SYP Synaptophysin in Macaca mulatta

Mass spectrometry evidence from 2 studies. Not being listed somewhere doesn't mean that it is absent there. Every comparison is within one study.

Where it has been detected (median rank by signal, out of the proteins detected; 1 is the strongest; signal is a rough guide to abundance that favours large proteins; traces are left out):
- superior temporal gyrus; no. 50 of 6000 (1 study)
- supramarginal gyrus; no. 57 of 6200 (1 study)
- frontal pole; no. 70 of 6000 (1 study)
- hippocampus; no. 73 of 5800 (1 study)
- hypothalamus; no. 120 of 6100 (1 study)
- entorhinal cortex; no. 64 of 1300 (1 study)
- primary visual cortex; no. 93 of 1200 (1 study)
- dorsolateral prefrontal cortex; no. 100 of 1100 (1 study)
- pituitary gland; no. 720 of 7200 (1 study)
- adrenal gland; no. 2300 of 7100 (1 study)
- cecum; no. 4100 of 6500 (1 study)